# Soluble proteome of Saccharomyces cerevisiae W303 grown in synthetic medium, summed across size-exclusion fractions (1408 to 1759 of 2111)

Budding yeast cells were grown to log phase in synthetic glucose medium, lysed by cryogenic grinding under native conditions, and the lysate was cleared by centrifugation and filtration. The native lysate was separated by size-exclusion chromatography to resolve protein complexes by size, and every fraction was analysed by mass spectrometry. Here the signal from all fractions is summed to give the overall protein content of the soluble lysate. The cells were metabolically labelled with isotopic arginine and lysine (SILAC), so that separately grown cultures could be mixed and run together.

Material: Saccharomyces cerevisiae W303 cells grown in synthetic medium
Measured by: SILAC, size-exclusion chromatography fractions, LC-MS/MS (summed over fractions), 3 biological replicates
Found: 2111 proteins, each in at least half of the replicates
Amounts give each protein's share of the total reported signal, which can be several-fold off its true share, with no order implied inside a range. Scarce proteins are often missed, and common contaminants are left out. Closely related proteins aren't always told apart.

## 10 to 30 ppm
AIM17
ALG13
ARL1
BPL1
CDC36
DPM1
ECT1
ELO3
FCF2
FDC1
GCG1
GOS1
GYL1
HIS5
HRB1
HSP78
IGO2
LSM1
LSM7
MET12
MET3
MSN5
MTD1
NOP9
PAP1
PAT1
PBP1
PEX19
POA1
PSY2
PTP1
RCN2
REX4
RPC37
SLT2
SRN2
TRM1
TY1B-PR3
URA8
URE2
VPS27
YGK1
YPT7

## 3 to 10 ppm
ADA2
ADD66
AFG2
AIM14
AIM6
AKL1
ALO1
ANP1
AOS1
APN1
APS3
ARA2
ARP4
ARP5
ARP8
AST1
ATG27
ATP5
BDF1
BIM1
BNA7
BOS1
BRR2
BUD21
BUD23
BUD27
BUG1
CAB2
CAB3
CAB4
CAF40
CAR1
CCA1
CDC1
CDC25
CDC9
CEX1
CFT1
CHS1
CIA1
CMC4
CMK2
CMP2
CMS1
COG1
COG2
CRH1
CWH41
CYR1
DAP2
DBP6
DCP1
DCS2
DEP1
DFG5
DID2
DLD2
DNF1
DOA1
DPH1
DPH2
DPH6
DTD1
DUS3
EDC3
EFM1
EGO2
EMW1
EPS1
ERP1
ERV29
ESF2
FAA4
FAU1
FCP1
FET3
FIP1
FLC2
FMN1
FSH2
GAL11
GCD10
GGA1
GID8
GIM3
GIM4
GLC3
GOR1
GRX7
GSH1
GTB1
GTT1
HAT2
HBS1
HDA1
HFI1
HIF1
HOC1
HOT1
HPR1
HRK1
HRR25
HSE1
HUA1
IAH1
IES3
INM1
INO80
IOC3
IPI1
IVY1
KAP122
KTR1
KTR4
KTR5
LDB7
LOS1
LSB3
LSB5
LSM12
LSM3
MAM33
MAS2
MDS3
MED1
MED4
MED6
MEX67
MIA40
MON2
MRS6
MSC1
MTR3
MVP1
NBA1
NEO1
NET1
NGG1
NGR1
NMA2
NMD5
NNR1
NOP15
NPA3
NRK1
NUP145
NUP159
NUT1
OCA1
PAC10
PAN2
PCC1
PCS60
PDR17
PEA2
PET191
PET9
PEX1
PGD1
PHO11
PHO8
PHO85
PIK1
PIN3
PLP2
PMT2
PNO1
PNP1
POL1
POL2
POP2
POS5
PPH21
PPH3
PPX1
PRI1
PRS4
PSK2
PST1
PSY4
PTA1
PTC1
PTI1
PUS4
RAD27
RAT1
RAV2
RAX2
RCO1
RDS3
REI1
RFS1
RGD2
RIO2
RKR1
RMT2
RNA14
RNY1
RPC34
RPC53
RPN14
RRP14
RRP15
RRP7
RRP8
RSA3
RSC1
RSC2
RSC3
RSC9
RTT10
SCH9
SDS24
SEC22
SEC3
SET2
SGF73
SHE2
SIF2
SIN4
SKY1
SLY1
SMD2
SMD3
SNC2
SNZ1
SOL1
SPB4
SPC72
SPE2
SPF1
SPO24
SPT15
SPT20
SPT8
SQT1
SRB4
SRB5
SRY1
SSU72
STE18
STE20
STE4
STP22
STV1
SWI3
SYF1
TAF4
TAF9
TAN1
TCB3
TDA3
TFA1
TFB2
TIM44
TMA10
TOH1
TOM70
TOS7
TRM11
TRM7
TRP4
TSR4
TVP23
TY1B-GR1
TYW3
UBA2
UBP14
UBX5
URA3
VCX1
VID30
VPH1
VPS45
VPS60
VPS75
VRP1
VTI1
WTM2
XKS1
YAK1
YBR056W
YBT1
YCK2
YDL144C
YDR391C
YFH1
YGR117C
YHR122W
YHR127W
YIF1
YIR035C
YKL069W
YKR070W
YLR126C
YLR225C
YML082W
YMR090W
YMR31
YNL035C
YOP1
YOR289W
YPK1
YPL067C
YPL247C
YPR089W
YRA2
YSH1
YUH1